Protein disulfide-isomerase (VIT_18s0001g02510), Vitis vinifera

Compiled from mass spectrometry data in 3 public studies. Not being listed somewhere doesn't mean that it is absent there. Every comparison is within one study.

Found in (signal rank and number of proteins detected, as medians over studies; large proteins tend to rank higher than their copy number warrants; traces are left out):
berry skin  #13 of 1000 (1 study)
leaf petiole (Vitis vinifera with Grapevine red blotch virus)  #27 of 4000 (1 study)
berry skin (Vitis vinifera with Vitis labrusca)  #13 of 820 (1 study)
leaf petiole  #30 of 3900 (1 study)
berry skin (Vitis vinifera with Vitis berlandieri with Vitis riparia)  #22 of 1000 (1 study)
berry mesocarp  #36 of 1400 (1 study)
leaf (Vitis vinifera with Grapevine red blotch virus)  #110 of 3000 (1 study)
young leaf (Vitis vinifera with Grapevine red blotch virus)  #110 of 2400 (1 study)
leaf  #120 of 2900 (1 study)
young leaf  #120 of 2400 (1 study)

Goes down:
post-veraison vs pre-veraison, in berry mesocarp of Niagara Rosada grapevine: 2.7-fold (n=3)
post-veraison vs veraison, in berry mesocarp of Niagara Rosada grapevine: 1.8-fold (n=3)